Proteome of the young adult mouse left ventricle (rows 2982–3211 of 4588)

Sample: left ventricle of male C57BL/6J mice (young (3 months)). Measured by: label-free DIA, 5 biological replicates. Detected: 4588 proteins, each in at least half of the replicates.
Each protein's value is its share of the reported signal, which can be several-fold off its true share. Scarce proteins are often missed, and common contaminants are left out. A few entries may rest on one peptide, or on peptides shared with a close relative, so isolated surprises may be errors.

Gene name,Protein,Share (ppm)
Sh3kbp1,SH3 domain-containing kinase-binding protein 1,7
Cyp27a1,"Sterol 26-hydroxylase, mitochondrial",7
Atp6v1h,V-type proton ATPase subunit H,7
Pkp4,Plakophilin-4,7
Smc3,Structural maintenance of chromosomes protein 3,6.9
Stradb,STE20-related kinase adapter protein beta,6.9
Vps11,Vacuolar protein sorting-associated protein 11 homolog,6.9
Atp1b2,Sodium/potassium-transporting ATPase subunit beta-2,6.9
Trappc9,Trafficking protein particle complex subunit 9,6.9
Usp19,Ubiquitin carboxyl-terminal hydrolase 19,6.9
Gosr2,Golgi SNAP receptor complex member 2,6.9
Rigi,Antiviral innate immune response receptor RIG-I,6.9
H3-5/H3-3a,Histone H3.3C,6.9
Hikeshi,Protein Hikeshi,6.9
Creg1,Protein CREG1,6.9
C1qtnf9,Complement C1q and tumor necrosis factor-related protein 9,6.9
Fmnl1,Formin-like protein 1,6.9
Ppp2r5e,Serine/threonine-protein phosphatase 2A 56 kDa regulatory subunit epsilon isoform,6.8
Rcn1,Reticulocalbin-1,6.8
Ebp,"3-beta-hydroxysteroid-Delta(8),Delta(7)-isomerase",6.8
Fasn,Fatty acid synthase,6.8
Arfgef2,Brefeldin A-inhibited guanine nucleotide-exchange protein 2,6.8
Tfb2m,"Dimethyladenosine transferase 2, mitochondrial",6.8
Mblac2,Acyl-coenzyme A thioesterase MBLAC2,6.8
Hmgcs1,"Hydroxymethylglutaryl-CoA synthase, cytoplasmic",6.8
Ube2d1,Ubiquitin-conjugating enzyme E2 D1,6.8
Nes,Nestin,6.8
Prkd2,Serine/threonine-protein kinase D2,6.8
Vcan,Versican core protein,6.8
Stmn2,Stathmin-2,6.8
Fyttd1,UAP56-interacting factor,6.8
Smco1,Single-pass membrane and coiled-coil domain-containing protein 1,6.8
Epm2a,Laforin,6.8
Sco1,"Protein SCO1 homolog, mitochondrial",6.8
Swap70,Switch-associated protein 70,6.8
Wdr7,WD repeat-containing protein 7,6.8
Stau1,Double-stranded RNA-binding protein Staufen homolog 1,6.8
Swi5,DNA repair protein SWI5 homolog,6.8
Hspb3,Heat shock protein beta-3,6.8
Cdc23,Cell division cycle protein 23 homolog,6.8
Serpinf1,Pigment epithelium-derived factor,6.8
Cog6,Conserved oligomeric Golgi complex subunit 6,6.8
Hycc1,Hyccin,6.8
Nos3,Nitric oxide synthase 3,6.8
Ptbp3,Polypyrimidine tract-binding protein 3,6.8
Plcg1,"1-phosphatidylinositol 4,5-bisphosphate phosphodiesterase gamma-1",6.7
Txn2,"Thioredoxin, mitochondrial",6.7
Gtpbp8,GTP-binding protein 8,6.7
Spcs2,Signal peptidase complex subunit 2,6.7
Galnt2,Polypeptide N-acetylgalactosaminyltransferase 2,6.7
U2surp,U2 snRNP-associated SURP motif-containing protein,6.7
Atl3,Atlastin-3,6.7
Gde1,Glycerophosphodiester phosphodiesterase 1,6.7
Trappc12,Trafficking protein particle complex subunit 12,6.7
Fmnl3,Formin-like protein 3,6.7
Colgalt1,Procollagen galactosyltransferase 1,6.7
Fkbp8,Peptidyl-prolyl cis-trans isomerase FKBP8,6.7
Hmbs,Porphobilinogen deaminase,6.7
Tfb1m,"Dimethyladenosine transferase 1, mitochondrial",6.7
Ripor1,Rho family-interacting cell polarization regulator 1,6.7
Psmb9,Proteasome subunit beta type-9,6.7
Trappc13,Trafficking protein particle complex subunit 13,6.7
Septin4,Septin-4,6.7
Emilin2,EMILIN-2,6.7
Gsta2/Gsta1,Glutathione S-transferase A2,6.7
Top1,DNA topoisomerase 1,6.6
Smug1,Single-strand selective monofunctional uracil DNA glycosylase,6.6
Esrrb,Steroid hormone receptor ERR2,6.6
Plcb3,"1-phosphatidylinositol 4,5-bisphosphate phosphodiesterase beta-3",6.6
Pglyrp2,N-acetylmuramoyl-L-alanine amidase,6.6
Armc6,Armadillo repeat-containing protein 6,6.6
Nrbp2,Nuclear receptor-binding protein 2,6.6
Gsdmd,Gasdermin-D,6.6
Ggps1,Geranylgeranyl pyrophosphate synthase,6.6
Nr3c1,Glucocorticoid receptor,6.6
Pttg1ip,Pituitary tumor-transforming gene 1 protein-interacting protein,6.6
Atxn10,Ataxin-10,6.6
Saa4,Serum amyloid A-4 protein,6.5
Adi1,Acireductone dioxygenase,6.5
Rbpms2,RNA-binding protein with multiple splicing 2,6.5
Cad,Multifunctional protein CAD,6.5
Stag1,Cohesin subunit SA-1,6.5
Hbs1l,HBS1-like protein,6.5
Stk11,Serine/threonine-protein kinase STK11,6.5
Osbpl8,Oxysterol-binding protein-related protein 8,6.5
Txnl4a,Thioredoxin-like protein 4A,6.5
Supt5h,Transcription elongation factor SPT5,6.5
Hip1,Huntingtin-interacting protein 1,6.5
Scfd2,Sec1 family domain-containing protein 2,6.5
Myd88,Myeloid differentiation primary response protein MyD88,6.5
Fbln1,Fibulin-1,6.5
Adam10,Disintegrin and metalloproteinase domain-containing protein 10,6.5
Polr2b,DNA-directed RNA polymerase II subunit RPB2,6.5
Pi4k2a,Phosphatidylinositol 4-kinase type 2-alpha,6.5
Niban1,Protein Niban 1,6.4
Engase,Cytosolic endo-beta-N-acetylglucosaminidase,6.4
Entpd5,Ectonucleoside triphosphate diphosphohydrolase 5,6.4
Rab3gap1,Rab3 GTPase-activating protein catalytic subunit,6.4
Cnot1,CCR4-NOT transcription complex subunit 1,6.4
Nif3l1,NIF3-like protein 1,6.4
Cpsf1,Cleavage and polyadenylation specificity factor subunit 1,6.4
Ilvbl,2-hydroxyacyl-CoA lyase 2,6.4
Tubb4a,Tubulin beta-4A chain,6.4
Uprt,Uracil phosphoribosyltransferase homolog,6.4
Zc3h18,Zinc finger CCCH domain-containing protein 18,6.4
Exoc5,Exocyst complex component 5,6.4
Prps2,Ribose-phosphate pyrophosphokinase 2,6.4
RO60,RNA-binding protein Ro60,6.4
Rae1,mRNA export factor,6.4
Aldh16a1,Aldehyde dehydrogenase family 16 member A1,6.4
Trim3,Tripartite motif-containing protein 3,6.4
Thumpd1,THUMP domain-containing protein 1,6.4
Pde1c,"Dual specificity calcium/calmodulin-dependent 3',5'-cyclic nucleotide phosphodiesterase 1C",6.4
Mrc2,C-type mannose receptor 2,6.4
Pam,Peptidyl-glycine alpha-amidating monooxygenase,6.4
Ifi35,Interferon-induced 35 kDa protein homolog,6.3
Synj2bp,Synaptojanin-2-binding protein,6.3
Rdh11,Retinol dehydrogenase 11,6.3
Mast2,Microtubule-associated serine/threonine-protein kinase 2,6.3
Tpmt,Thiopurine S-methyltransferase,6.3
Ntn1,Netrin-1,6.3
Vps26b,Vacuolar protein sorting-associated protein 26B,6.3
Hbb-bh0/Hbb-bh1,Hemoglobin subunit beta-H0,6.3
Scyl2,SCY1-like protein 2,6.3
Dnaja1,DnaJ homolog subfamily A member 1,6.3
Septin2,Septin-2,6.3
Dhrs7,Dehydrogenase/reductase SDR family member 7,6.3
Upp1,Uridine phosphorylase 1,6.3
Lrrfip1,Leucine-rich repeat flightless-interacting protein 1,6.3
Oxr1,Oxidation resistance protein 1,6.3
Kif2a,Kinesin-like protein KIF2A,6.2
Krt19,"Keratin, type I cytoskeletal 19",6.2
Exoc4,Exocyst complex component 4,6.2
Ube3b,Ubiquitin-protein ligase E3B,6.2
Slc25a16,Solute carrier family 25 member 16,6.2
Nup133,Nuclear pore complex protein Nup133,6.2
Snrpb2,U2 small nuclear ribonucleoprotein B'',6.2
Slc25a26,Mitochondrial S-adenosylmethionine carrier protein,6.2
Ssu72,RNA polymerase II subunit A C-terminal domain phosphatase SSU72,6.2
Rpa3,Replication protein A 14 kDa subunit,6.2
Kcnq1,Potassium voltage-gated channel subfamily KQT member 1,6.2
Lyrm2,LYR motif-containing protein 2,6.2
Ik,Protein Red,6.2
Ghdc,GH3 domain-containing protein,6.2
Trappc11,Trafficking protein particle complex subunit 11,6.2
Itih5,Inter-alpha-trypsin inhibitor heavy chain H5,6.2
Eno2,Gamma-enolase,6.1
Mecp2,Methyl-CpG-binding protein 2,6.1
Prkab1,5'-AMP-activated protein kinase subunit beta-1,6.1
Mrps11,Small ribosomal subunit protein uS11m,6.1
Snx18,Sorting nexin-18,6.1
Col5a1,Collagen alpha-1(V) chain,6.1
Hook1,Protein Hook homolog 1,6.1
Mrm3,"rRNA methyltransferase 3, mitochondrial",6.1
Cma1,Chymase,6.1
Eif4g3,Eukaryotic translation initiation factor 4 gamma 3,6.1
Nup35,Nucleoporin NUP35,6.1
Smpd4,Sphingomyelin phosphodiesterase 4,6.1
Ube2o,(E3-independent) E2 ubiquitin-conjugating enzyme UBE2O,6.1
Slc44a1,Choline transporter-like protein 1,6.1
Cog8,Conserved oligomeric Golgi complex subunit 8,6.1
Ipo9,Importin-9,6
Larp4b,La-related protein 4B,6
Chordc1,Cysteine and histidine-rich domain-containing protein 1,6
Cybc1,Cytochrome b-245 chaperone 1,6
Aox1,Aldehyde oxidase 1,6
Cacnb2,Voltage-dependent L-type calcium channel subunit beta-2,6
Tnks1bp1,182 kDa tankyrase-1-binding protein,6
Nudt9,"ADP-ribose pyrophosphatase, mitochondrial",6
Uros,Uroporphyrinogen-III synthase,6
Afap1l1,Actin filament-associated protein 1-like 1,6
Stx12,Syntaxin-12,6
Bag5,BAG family molecular chaperone regulator 5,6
Jph1,Junctophilin-1,6
Riok3,Serine/threonine-protein kinase RIO3,6
Csnk1e,Casein kinase I isoform epsilon,6
Nde1,Nuclear distribution protein nudE homolog 1,6
Commd5,COMM domain-containing protein 5,5.9
Ccdc93,Coiled-coil domain-containing protein 93,5.9
Rbm25,RNA-binding protein 25,5.9
Usp39,Ubiquitin carboxyl-terminal hydrolase 39,5.9
Vrk1,Serine/threonine-protein kinase VRK1,5.9
Lrrc40,Leucine-rich repeat-containing protein 40,5.9
Ptcd1,"Pentatricopeptide repeat-containing protein 1, mitochondrial",5.9
Mrrf,"Ribosome-recycling factor, mitochondrial",5.9
Tubb2b,Tubulin beta-2B chain,5.9
Cpsf7,Cleavage and polyadenylation specificity factor subunit 7,5.9
Vac14,Protein VAC14 homolog,5.9
Pald1,Paladin,5.9
Diaph1,Protein diaphanous homolog 1,5.9
Nckipsd,NCK-interacting protein with SH3 domain,5.9
Snx9,Sorting nexin-9,5.9
Mndal,Myeloid cell nuclear differentiation antigen-like protein,5.9
Poglut2,Protein O-glucosyltransferase 2,5.9
Art4,Ecto-ADP-ribosyltransferase 4,5.9
Pfkfb1,"6-phosphofructo-2-kinase/fructose-2,6-bisphosphatase 1",5.9
Epb41l3,Band 4.1-like protein 3,5.9
Sec61a2,Protein transport protein Sec61 subunit alpha isoform 2,5.9
Nmnat1,Nicotinamide/nicotinic acid mononucleotide adenylyltransferase 1,5.8
Dusp28,Dual specificity phosphatase 28,5.8
Raver1,Ribonucleoprotein PTB-binding 1,5.8
Mrps24,Small ribosomal subunit protein uS3m,5.8
Fam185a,Protein FAM185A,5.8
Mettl17,"Ribosome assembly protein METTL17, mitochondrial",5.8
Dkc1,H/ACA ribonucleoprotein complex subunit DKC1,5.8
Son,Protein SON,5.8
Cmtm6,CKLF-like MARVEL transmembrane domain-containing protein 6,5.8
Rab3gap2,Rab3 GTPase-activating protein non-catalytic subunit,5.8
Alpk3,Alpha-protein kinase 3,5.8
Ddi2,Protein DDI1 homolog 2,5.8
Prpf3,U4/U6 small nuclear ribonucleoprotein Prp3,5.8
Mios,GATOR2 complex protein MIOS,5.8
Stat6,Signal transducer and transcription activator 6,5.8
Git1,ARF GTPase-activating protein GIT1,5.8
Ncbp1,Nuclear cap-binding protein subunit 1,5.8
Exoc1,Exocyst complex component 1,5.7
Nup88,Nuclear pore complex protein Nup88,5.7
Itsn2,Intersectin-2,5.7
Tnpo3,Transportin-3,5.7
Snx4,Sorting nexin-4,5.7
Zfand1,AN1-type zinc finger protein 1,5.7
Pgs1,"CDP-diacylglycerol--glycerol-3-phosphate 3-phosphatidyltransferase, mitochondrial",5.7
Parp9,Protein mono-ADP-ribosyltransferase PARP9,5.7
Tmem135,Transmembrane protein 135,5.7
Prkca,Protein kinase C alpha type,5.7
Smchd1,Structural maintenance of chromosomes flexible hinge domain-containing protein 1,5.7
Spon1,Spondin-1,5.7
Mlec,Malectin,5.7
Ahsa2,Activator of 90 kDa heat shock protein ATPase homolog 2,5.7
Capn7,Calpain-7,5.7